**ZEAMMB73_Zm00001d044666 (SMAD/FHA domain-containing protein), Zea mays [A0A1D6NQK6]**

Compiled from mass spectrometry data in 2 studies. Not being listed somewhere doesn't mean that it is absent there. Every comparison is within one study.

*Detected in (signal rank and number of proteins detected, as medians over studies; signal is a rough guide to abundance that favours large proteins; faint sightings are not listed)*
leaf [#800 of 1700 (1 study)]

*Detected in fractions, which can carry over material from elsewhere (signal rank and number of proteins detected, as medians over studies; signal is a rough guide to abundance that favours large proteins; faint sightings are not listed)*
leaf, depleted of abundant proteins [#470 of 2100 (1 study)]

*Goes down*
RuBisCO-depleted leaf extracts of maize inbred B73 | drought (10 days) vs well-watered, in inbred B73 | 2× (n=3)